## Rattus norvegicus Creld2 – Protein disulfide isomerase Creld2 [Q4G063]

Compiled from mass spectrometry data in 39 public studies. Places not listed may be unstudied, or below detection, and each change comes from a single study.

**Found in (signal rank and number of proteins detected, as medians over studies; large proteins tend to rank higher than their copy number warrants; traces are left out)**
- spermatids; #150 of 4200 (1 study)
- spermatocytes; #240 of 4300 (1 study)
- testis; #400 of 3000 (4 studies, 270 to 1100)
- R28 cells; #530 of 4200 (1 study)
- prostate; #550 of 3900 (1 study)
- submandibular gland; #850 of 4700 (1 study)
- NR8383 cells; #1100 of 6000 (1 study)
- astrocytes; #890 of 3700 (1 study)
- INS-1E cells; #1500 of 6300 (2 studies, 920 to 2000)
- spleen; #960 of 2600 (1 study)
- bone marrow mesenchymal stromal cells; #1600 of 7300 (1 study)
- heart primordium; #1800 of 7200 (1 study)
- primitive heart tube; #1900 of 7100 (1 study)
- kidney; #2000 of 5100 (3 studies, 1900 to 2600)
- cardiomyocytes; #2000 of 4700 (2 studies, 1400 to 2500)
- PC12 cells; #1800 of 3700 (2 studies, 1300 to 2200)
- thymus; #2000 of 3800 (1 study)
- liver; #1900 of 3500 (9 studies, middle half 1500 to 2300)
- Sertoli cells; #2300 of 4400 (1 study)
- kidney tubules; #2700 of 5900 (1 study)
- lung; #2600 of 5100 (3 studies, 1300 to 3000)
- neurointermediate lobe of pituitary; #3200 of 7400 (2 studies, 2700 to 3800)
- atrial cardiomyocytes; #2500 of 4400 (1 study)
- INS-1 cells; #2800 of 5000 (1 study)
- glomerulus; #3300 of 6200 (1 study)

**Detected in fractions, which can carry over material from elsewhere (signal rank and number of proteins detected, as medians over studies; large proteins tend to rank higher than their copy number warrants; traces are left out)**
- INS-1E cells, membranes; #1100 of 9300 (1 study)
- liver, microsomes; #890 of 5400 (1 study)

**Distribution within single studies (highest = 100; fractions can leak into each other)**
- testis 100, liver 30, spleen 21, lung 13, down to kidney 8
- testis 100, kidney 48, lung 26
- fractions of INS-1E cells: membranes 100, whole 63, nucleus 21, cytoplasm 4

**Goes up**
- angiotumoroid (tumor cells plus microvascular fragments) vs tumor cell spheroid, in angiotumoroids of primary rat breast tumor cells co-cultured with adipose-derived microvascular fragments in low-attachment culture vs spheroids of primary rat breast tumor cells grown in low-attachment culture: 1.9-fold (n=4)
- angiotumoroid (tumor cells plus microvascular fragments) vs microvascular fragment spheroid, in angiotumoroids of primary rat breast tumor cells co-cultured with adipose-derived microvascular fragments in low-attachment culture vs spheroids of rat adipose-derived microvascular fragments grown in low-attachment culture: 1.9-fold (n=4)
- bile acid diet (1% w/w, 10 days) vs control diet, in colonic epithelial cells isolated from male Wistar Munich rats: 1.6-fold (n=5)
- 1 day of differentiation vs undifferentiated myoblasts, in membrane-enriched fraction of rat L6 myoblast cell line differentiated into myotubes: 1.7-fold (n=3)
- Tbx18 transduction vs GFP transduction, in neonatal rat ventricular myocytes in culture: 1.4-fold (n=5)

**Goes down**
- thapsigargin 200 nM (16 h) vs untreated, in rat INS-1E insulinoma cells: 7.4-fold (n=2)
- thapsigargin 200 nM (24 h) vs untreated, in rat INS-1E insulinoma cells: 6.1-fold (n=2)

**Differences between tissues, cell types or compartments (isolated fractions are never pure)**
- cytoplasm vs total lysate, in Rattus norvegicus INS-1E cells: 18-fold lower (n=3)
- nucleus vs total lysate, in Rattus norvegicus INS-1E cells: 3.1-fold lower (n=3)
- liver vs brain, in Rattus norvegicus: 5-fold higher (n=8, technical repeats)
- lung vs kidney, in Rattus norvegicus: 1.9-fold lower (n=4)
- testis vs liver, both fresh frozen, in Rattus norvegicus: 6.7-fold higher (n=4)
- testis vs kidney, in Rattus norvegicus: 2.1-fold higher (n=4)
- testis vs liver, in Rattus norvegicus: 4.3-fold higher (n=3)